# PSMA5 – Proteasome subunit alpha type, Equus caballus

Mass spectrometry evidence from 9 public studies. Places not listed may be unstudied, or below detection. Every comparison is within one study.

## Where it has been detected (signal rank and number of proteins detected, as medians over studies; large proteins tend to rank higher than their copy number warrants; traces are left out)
myofibroblasts [no. 410 of 3200 (1 study)]
right ventricle [no. 570 of 4600 (1 study)]
superficial digital flexor tendon [no. 610 of 4600 (1 study)]
right atrium [no. 590 of 3900 (2 studies, 570 to 610)]
common digital extensor tendon [no. 600 of 3800 (1 study)]
deep digital flexor tendon [no. 670 of 3900 (1 study)]
left ventricle [no. 650 of 3600 (2 studies, 630 to 670)]
left atrium [no. 600 of 3100 (3 studies, 340 to 640)]
articular cartilage [no. 700 of 3000 (1 study)]
yolk sac fluid [no. 420 of 660 (1 study)]
dental pulp [no. 530 of 880 (1 study)]
endometrium [no. 910 of 2000 (1 study)]